# yjdJ (Uncharacterized protein YjdJ), Escherichia coli

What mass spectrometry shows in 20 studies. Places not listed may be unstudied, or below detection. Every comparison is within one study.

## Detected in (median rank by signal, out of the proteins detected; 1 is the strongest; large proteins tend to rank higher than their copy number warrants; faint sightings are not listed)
  cultured cells (Escherichia coli with Escherichia phage hildybeyeler)  #960 of 2400 (1 study)
  cultured cells  #1100 of 2200 (14 studies, middle half 810 to 1200)
  biofilm  #1300 of 2100 (2 studies, 1200 to 1400)

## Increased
  aerobic vs anaerobic growth, wild type, in Escherichia coli K-12 MG1655 cells grown in MOPS glucose minimal medium: 2.2× (n=3)
  exponential phase vs lag phase, in Escherichia coli K-12 DH5α cells grown in M9LB medium: 2.8× (n=3)
  tolC ybjP double deletion vs wild type, stationary phase, in Escherichia coli BW25113 cells grown in Mueller Hinton broth, stationary phase: 2.4× (n=3)

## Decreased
  ssrA deletion vs wild type, mid-log in LB, in Escherichia coli MG1655 cultures: 1.7× (n=3)
  fur deletion vs wild type, aerobic growth, in Escherichia coli K-12 MG1655 cells grown in MOPS glucose minimal medium: 1.6× (n=3)
  mnmA deletion vs wild type, in Escherichia coli BW25113 cells grown anaerobically in LB with nitrate: 3.2× (n=3)
  Resc4 expression vs natural metC expression, in soluble fraction of E. coli delta metC cells grown in minimal medium to stationary phase: 1.6× (n=3)